# Coenzyme Q8

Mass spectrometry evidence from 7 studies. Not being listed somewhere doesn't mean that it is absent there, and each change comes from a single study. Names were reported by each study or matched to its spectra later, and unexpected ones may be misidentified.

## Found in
* bone (Homo sapiens) — 1 study
* CD8+ T cells (Mus musculus) — 1 study
* liver (Mus musculus) — 1 study
* brain (Mus musculus) — 1 study
* blood serum (Rattus norvegicus) — 1 study
* liver (Rattus norvegicus) — 1 study
* cultured cells (Trypanosoma brucei brucei) — 1 study

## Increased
* phosphoethanolamine (3 days) vs control medium [activated OT-I CD8+ T cells from mice expanded in culture]: 2.1× (n=5)
* phosphoethanolamine (5 days) vs control medium [activated OT-I CD8+ T cells from mice expanded in culture]: 3× (n=5)

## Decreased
* LPS plus IFNγ vs untreated [bone marrow-derived macrophages from mice]: 3.1× (n=4)